## Sus scrofa WDFY1 (WD repeat and FYVE domain containing 1)

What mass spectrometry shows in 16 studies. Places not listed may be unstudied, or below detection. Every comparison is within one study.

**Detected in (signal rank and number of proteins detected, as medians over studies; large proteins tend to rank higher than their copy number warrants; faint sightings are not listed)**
- pituitary gland — rank 1800 of 6400 (1 study)
- lung — rank 2000 of 6100 (1 study)
- lung — rank 2000 of 4600 (1 study)
- cecum — rank 1900 of 3500 (1 study)
- liver — rank 2400 of 5600 (1 study)
- airway leukocytes — rank 1600 of 2400 (1 study)
- left ventricle — rank 2400 of 5000 (1 study)
- caudate nucleus — rank 2400 of 5100 (1 study)
- lung lower lobe — rank 1900 of 3200 (1 study)
- cerebral cortex — rank 2300 of 4600 (1 study)
- lung upper lobe — rank 2000 of 2900 (1 study)
- skeletal muscle — rank 2000 of 3000 (1 study)
- kidney — rank 2200 of 3300 (1 study)
- longissimus dorsi muscle — rank 2700 of 5100 (1 study)
- anterior pituitary cells — rank 3100 of 6400 (1 study)
- pancreas — rank 3200 of 6500 (2 studies, 2800 to 3600)
- proximal colon — rank 2400 of 3500 (1 study)
- pancreatic ductal organoids — rank 3900 of 8300 (1 study)
- right ventricle — rank 3400 of 5000 (1 study)
- right atrium — rank 3600 of 5200 (1 study)